Title: Uncharacterized protein YdhJ (ydhJ) in Escherichia coli [P76185]

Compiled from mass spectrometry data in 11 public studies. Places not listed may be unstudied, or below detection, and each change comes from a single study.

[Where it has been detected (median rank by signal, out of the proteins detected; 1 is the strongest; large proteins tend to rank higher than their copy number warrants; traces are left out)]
  cultured cells: #1200 of 2100 (5 studies, 910 to 1700)
  biofilm: #1600 of 2400 (1 study)
  cultured cells (Escherichia coli with Escherichia virus T7): #1700 of 2700 (1 study)

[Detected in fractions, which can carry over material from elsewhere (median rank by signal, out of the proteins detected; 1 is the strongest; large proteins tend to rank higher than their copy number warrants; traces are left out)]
  cultured cells, membrane vesicles, gradient fraction 4: #480 of 2000 (1 study)
  cultured cells, membrane vesicles, gradient fraction 5: #530 of 2000 (1 study)
  cultured cells, membrane vesicles, gradient fraction 3: #490 of 1600 (1 study)
  cultured cells, membrane vesicles, gradient fraction 6: #560 of 2000 (1 study)

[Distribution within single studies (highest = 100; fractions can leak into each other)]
  fractions of cultured cells: membrane vesicles, gradient fraction 4 100, membrane vesicles, gradient fraction 3 83, membrane vesicles, gradient fraction 5 83, membrane vesicles, gradient fraction 6 73, down to membrane vesicles 39

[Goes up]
  Escherichia coli K-12 MG1655 cells grown in MOPS glucose minimal medium; fur deletion vs wild type, aerobic growth: 2.2× (n=3)
  Escherichia coli K-12 MG1655 cells grown in Gutnick minimal medium and nitrogen-starved for 24 h; hfq deletion vs wild type: 2.4× (n=3)

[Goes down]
  Escherichia coli K-12 MG1655 cultures; 5x rnpA49 amplification vs rnpA49 parent, both at 40 C: 2.2× (n=2)
  Escherichia coli BW25113 cells grown in Mueller Hinton broth, stationary phase; tolC ybjP double deletion vs wild type, stationary phase: 1.5× (n=3)